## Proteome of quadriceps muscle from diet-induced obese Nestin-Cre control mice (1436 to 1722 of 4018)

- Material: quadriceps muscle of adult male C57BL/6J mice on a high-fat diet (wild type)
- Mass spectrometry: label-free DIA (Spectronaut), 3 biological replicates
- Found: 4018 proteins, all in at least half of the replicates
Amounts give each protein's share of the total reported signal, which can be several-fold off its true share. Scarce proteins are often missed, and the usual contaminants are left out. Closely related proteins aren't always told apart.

- Ctif: 14 ppm
- Rexo2: 14 ppm
- Asph: 14 ppm
- Gna11: 14 ppm
- Nhlrc2: 14 ppm
- Lcp1: 14 ppm
- Pdcd6ip: 14 ppm
- Ube3c: 14 ppm
- Map3k20: 14 ppm
- Aldh18a1: 14 ppm
- Nsdhl: 14 ppm
- Arfgap1: 14 ppm
- Itgav: 14 ppm
- Cst3: 14 ppm
- Lrrc57: 14 ppm
- Tpm3: 14 ppm
- Tkt: 13 ppm
- Col6a5: 13 ppm
- Uros: 13 ppm
- Ube2g2: 13 ppm
- Prorsd1: 13 ppm
- Fcgrt: 13 ppm
- Ighm: 13 ppm
- Pnpt1: 13 ppm
- Adamtsl5: 13 ppm
- Tbcel: 13 ppm
- Apoh: 13 ppm
- Gstk1: 13 ppm
- Pcyt1a: 13 ppm
- Purb: 13 ppm
- Skic8: 13 ppm
- Mrps7: 13 ppm
- Cops4: 13 ppm
- Gstt1: 13 ppm
- Ppp1r2: 13 ppm
- Twf2: 13 ppm
- Pam16: 13 ppm
- Pitrm1: 13 ppm
- Rps15: 13 ppm
- Bcap31: 13 ppm
- Ttll12: 13 ppm
- Dpp9: 13 ppm
- Cyrib: 13 ppm
- Tpp2: 13 ppm
- Jpt1: 13 ppm
- Abce1: 13 ppm
- Mybpc1: 13 ppm
- Eif3k: 13 ppm
- Serping1: 13 ppm
- Ncdn: 13 ppm
- Plekhg3: 13 ppm
- Pls1: 13 ppm
- Kng1: 13 ppm
- Rpl36a: 13 ppm
- Xirp2: 13 ppm
- Rbm39: 13 ppm
- Esd: 13 ppm
- Mrpl44: 13 ppm
- Mmut: 13 ppm
- Apobec2: 13 ppm
- Mapk1: 13 ppm
- Mfn1: 13 ppm
- Igfn1: 13 ppm
- Pts: 13 ppm
- Ehd4: 13 ppm
- Gnai2: 13 ppm
- Ppp3cc: 13 ppm
- Tmsb4x: 13 ppm
- Naca: 13 ppm
- Dym: 13 ppm
- Samhd1: 13 ppm
- Pmpcb: 13 ppm
- Arf4: 13 ppm
- Sparcl1: 13 ppm
- Acss2: 13 ppm
- Rps10: 13 ppm
- Atox1: 13 ppm
- Ears2: 13 ppm
- Etf1: 13 ppm
- Gucy1b1: 13 ppm
- Celf2: 13 ppm
- Perm1: 13 ppm
- Lpin1: 13 ppm
- Psmb7: 13 ppm
- Hspa4: 13 ppm
- Ehd1: 13 ppm
- Snx27: 13 ppm
- Map2k3: 13 ppm
- Gcdh: 13 ppm
- Skp1: 12 ppm
- Mrpl1: 12 ppm
- Fgg: 12 ppm
- G6pdx: 12 ppm
- Septin10: 12 ppm
- Fxr1: 12 ppm
- Myl2: 12 ppm
- Tiprl: 12 ppm
- Isg15: 12 ppm
- Coa3: 12 ppm, seen in 2 of 3
- Isoc1: 12 ppm
- Tmpo: 12 ppm
- Rps2: 12 ppm
- Fdx1: 12 ppm
- Traf3: 12 ppm
- Afg3l2: 12 ppm
- Comt: 12 ppm
- Gorasp2: 12 ppm
- Rpl38: 12 ppm
- Adpgk: 12 ppm
- Asah1: 12 ppm
- Cebpzos: 12 ppm
- Atp2b1: 12 ppm
- Gnb1: 12 ppm
- Huwe1: 12 ppm
- Slc25a22: 12 ppm
- Mapk10: 12 ppm
- Camk1: 12 ppm
- Psmc2: 12 ppm
- Pklr: 12 ppm
- Hccs: 12 ppm
- Cyb5a: 12 ppm
- Clcn1: 12 ppm
- Hikeshi: 12 ppm, seen in 2 of 3
- Clpx: 12 ppm
- Bcas2: 12 ppm, seen in 2 of 3
- Mbnl2: 12 ppm
- Fkbp2: 12 ppm
- Rcan1: 12 ppm
- Psmb1: 12 ppm
- Psma1: 12 ppm
- Igbp1: 12 ppm
- Usp10: 12 ppm
- Slc16a1: 12 ppm
- Adarb1: 12 ppm, seen in 2 of 3
- Slmap: 12 ppm
- Timm8a1: 12 ppm
- Ces2c: 12 ppm, seen in 2 of 3
- Cab39l: 12 ppm
- Cavin2: 12 ppm
- Ca1: 12 ppm
- Nckipsd: 12 ppm
- Abhd14b: 12 ppm
- MGI:1915066: 12 ppm
- Tmed9: 12 ppm
- Dnajc8: 12 ppm
- Anxa3: 12 ppm
- Htra2: 12 ppm
- Sh3bgrl3: 12 ppm
- Gga1: 12 ppm
- Fahd1: 12 ppm
- Paics: 12 ppm
- Agpat1: 12 ppm
- Slc25a35: 12 ppm
- Sec61b: 12 ppm
- Plg: 12 ppm
- Gstz1: 12 ppm
- Acad11: 12 ppm
- Rmc1: 12 ppm
- Cnksr1: 12 ppm
- Bsdc1: 12 ppm
- Cmas: 12 ppm
- Prpf8: 12 ppm
- Sh3bgr: 12 ppm
- Ipo4: 12 ppm
- Ufd1: 12 ppm
- Mtor: 12 ppm
- Ablim2: 12 ppm
- 2310061I04Rik: 12 ppm
- Pxn: 12 ppm
- Glg1: 12 ppm
- Ddost: 12 ppm
- Atpaf2: 11 ppm
- Oplah: 11 ppm
- Usp13: 11 ppm
- Ralbp1: 11 ppm
- Myh11: 11 ppm
- Cygb: 11 ppm
- Ppp1r8: 11 ppm
- Masp2: 11 ppm
- Dap3: 11 ppm
- Mfn2: 11 ppm
- P33monox: 11 ppm
- Chmp4b: 11 ppm
- Cfl1: 11 ppm
- Pccb: 11 ppm
- Hnrnpul2: 11 ppm
- Bpnt1: 11 ppm
- Glrx: 11 ppm
- Ucp1: 11 ppm
- Chat: 11 ppm
- Stt3b: 11 ppm
- Trim16: 11 ppm
- Tsfm: 11 ppm
- Ostf1: 11 ppm
- Tmod3: 11 ppm
- Dync1li1: 11 ppm
- Uba7: 11 ppm
- Gamt: 11 ppm
- Atp6v0d1: 11 ppm
- Dbn1: 11 ppm, seen in 2 of 3
- Hexd: 11 ppm
- Rragc: 11 ppm
- Clptm1: 11 ppm
- Gm21992: 11 ppm
- Eif3c: 11 ppm
- Kars1: 11 ppm
- Bckdhb: 11 ppm
- Glul: 11 ppm
- Ddx3y: 11 ppm
- Tmcc1: 11 ppm
- Pdk1: 11 ppm
- Itsn2: 11 ppm
- Tbc1d24: 11 ppm
- Ilvbl: 11 ppm
- Lamp1: 11 ppm
- Mcam: 11 ppm
- Rpusd4: 11 ppm
- Mrps24: 11 ppm
- Cpped1: 11 ppm
- Pcnp: 11 ppm
- Lmf2: 11 ppm
- Zc3h15: 11 ppm
- Abcf2: 11 ppm
- Tinagl1: 11 ppm
- Selenoo: 11 ppm
- Asb2: 11 ppm
- Tubb5: 11 ppm
- Nub1: 11 ppm
- Ndufa3: 11 ppm
- Uso1: 11 ppm
- Chpt1: 11 ppm
- Otud6b: 11 ppm
- Fech: 11 ppm
- Cox6a1: 11 ppm
- Rps27l: 11 ppm
- Hook3: 11 ppm
- Mapre3: 11 ppm
- Ganab: 11 ppm
- Asb14: 11 ppm
- Popdc2: 11 ppm
- Arhgap42: 11 ppm
- Ndufb1: 11 ppm
- Stim2: 11 ppm
- Ahsg: 11 ppm
- Tmem201: 11 ppm
- Itsn1: 11 ppm
- Trim72: 11 ppm
- Itih2: 10 ppm
- Zmpste24: 10 ppm
- H2-Q10: 10 ppm
- Mapda: 10 ppm
- Plin3: 10 ppm
- Nqo1: 10 ppm
- Srsf3: 10 ppm
- Uaca: 10 ppm
- Rars2: 10 ppm
- Pdcl3: 10 ppm
- Cep131: 10 ppm, seen in 2 of 3
- Ppp1ca: 10 ppm
- Gnmt: 10 ppm
- Tfg: 10 ppm
- Luc7l2: 10 ppm
- Mrps2: 10 ppm
- Erp44: 10 ppm
- Slc25a1: 10 ppm
- Klc1: 10 ppm, seen in 2 of 3
- Gcn1: 10 ppm
- S100a13: 10 ppm
- Thtpa: 10 ppm
- Eepd1: 10 ppm
- Sfxn3: 10 ppm
- Arpc2: 10 ppm
- Xpnpep1: 10 ppm
- Nae1: 10 ppm
- Lyrm4: 10 ppm
- Emilin1: 10 ppm
- Eif3i: 10 ppm
- Hsdl1: 10 ppm
- Tst: 10 ppm
- Ccar1: 10 ppm
- Kctd16: 10 ppm, seen in 2 of 3
- Mrpl46: 10 ppm
- Arl1: 10 ppm
- Mrpl27: 10 ppm
- Amfr: 10 ppm
- Tmem9b: 10 ppm
- Aldh3b1: 10 ppm, seen in 2 of 3